CHLRE_08g369000v5 (DUF1995 domain-containing protein) in Chlamydomonas reinhardtii

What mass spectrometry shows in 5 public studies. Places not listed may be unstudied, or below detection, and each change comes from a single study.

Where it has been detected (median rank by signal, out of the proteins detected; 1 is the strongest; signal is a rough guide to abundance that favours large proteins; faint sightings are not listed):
cultured cells — rank 2500 of 7100 (3 studies, 1100 to 4000)

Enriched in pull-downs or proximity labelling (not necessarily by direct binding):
HA-tagged uL5 pull-down (chloramphenicol) vs untagged control pull-down, in anti-HA pull-downs from Chlamydomonas reinhardtii cells: quantified only in uL5 chloramphenicol (n=3)
uL5c-HA pull-down vs untagged control, both at 25 °C, in anti-HA pull-downs of plastid ribosomes (uL5c-HA) from Chlamydomonas reinhardtii CC-1690 cells vs anti-HA pull-downs from Chlamydomonas reinhardtii CC-1690 cells without HA-tagged protein: quantified only in L5-HA 25C (n=3)